== Intracellular metabolites of a fatty alcohol-producing Escherichia coli BL21(DE3) FAR strain during lactose-driven bioconversion ==

Escherichia coli BL21(DE3) engineered to make fatty alcohols was incubated in potassium phosphate buffer with 10 mM lactose at 25 °C for 90 minutes, then quenched and extracted with cold methanol. Lactose acts both as a carbon source and as the inducer of the lac-controlled T7 expression system in DE3 strains. FAR conventionally denotes a fatty acyl reductase, the enzyme that reduces fatty acyl-CoA or acyl-ACP thioesters to fatty alcohols. Metabolites were profiled by untargeted HILIC ion-mobility QTOF mass spectrometry in negative mode.

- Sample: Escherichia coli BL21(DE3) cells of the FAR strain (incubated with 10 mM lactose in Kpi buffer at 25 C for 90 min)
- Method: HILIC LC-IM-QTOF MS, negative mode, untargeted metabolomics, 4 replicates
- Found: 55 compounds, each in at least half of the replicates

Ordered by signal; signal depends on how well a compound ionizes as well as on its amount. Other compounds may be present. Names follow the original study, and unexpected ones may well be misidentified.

rank	name	found_in
1	Gluconic acid	4/4
2	Glutathione	4/4
3	UDP-4-amino-4-deoxy-L-arabinose	4/4
4	Glucose 6-phosphate	4/4
5	ADP	4/4
6	UDP-glucose	4/4
7	Tyrosine	4/4
8	Adenylosuccinic acid	4/4
9	2-Keto-3-deoxygluconic acid	4/4
10	2-Keto-3-deoxy-6-phosphogluconate	4/4
11	NAD+	4/4
12	10-Formyldihydrofolate	4/4
13	Sedoheptulose 7-phosphate	3/4
14	S-Acetylphosphopantetheine	4/4
15	Pantoic acid	4/4
16	Glutamic acid	4/4
17	Ribulose 5-phosphate	3/4
18	Dihydroxyacetone	4/4
19	dTTP	4/4
20	S-Adenosylhomocysteine	4/4
21	dCMP	4/4
22	Glucose	2/4
23	N-Acetylglutamic acid	4/4
24	Fructose 1,6-bisphosphate	4/4
25	4-Phosphoerythronic acid	4/4
26	UDP	4/4
27	UDP-N-acetylmuramoyl-L-alanyl-gamma-D-glutamyl-L-lysine	4/4
28	NADPH	4/4
29	Adenosine 5'-phosphosulfate	4/4
30	ATP	4/4
31	4-Phosphopantothenoylcysteine	4/4
32	Fuculose	4/4
33	O-Phospho-4-hydroxy-L-threonine	4/4
34	N-Succinylglutamic acid	3/4
35	Fructose 6-phosphate	4/4
36	UDP-3-O-(3-hydroxytetradecanoyl)-N-acetylglucosamine	4/4
37	Lactose	4/4
38	3-Hydroxypalmitic acid	3/4
39	3-Methylcrotonyl-CoA	4/4
40	Phenylalanine	4/4
41	Fucose 1-phosphate	4/4
42	Sedoheptulose 1,7-bisphosphate	4/4
43	5'-Methylthioadenosine	3/4
44	Acetyl-CoA	4/4
45	Valine	4/4
46	2-Isopropylmalic acid	4/4
47	4-Hydroxyphenylacetyl-CoA	4/4
48	NADH	4/4
49	Citric acid	3/4
50	Trehalose 6-phosphate	4/4
51	Hexanoyl-CoA	4/4
52	2-Octaprenylphenol	4/4
53	Coenzyme A	3/4
54	Oleic acid	3/4
55	ADP-glucose	3/4

Gluconic acid is tied for the top of the list. The Entner–Doudoroff intermediate 2-keto-3-deoxy-6-phosphogluconate and its precursor 2-keto-3-deoxygluconate also rank high, alongside glutathione, UDP-sugars and adenine nucleotides. Lactose itself is detected only at a low level inside the cells. Identities come from untargeted accurate-mass annotation, and negative-mode signal depends on how well each compound ionizes, so ranks between chemically different metabolites are only approximate.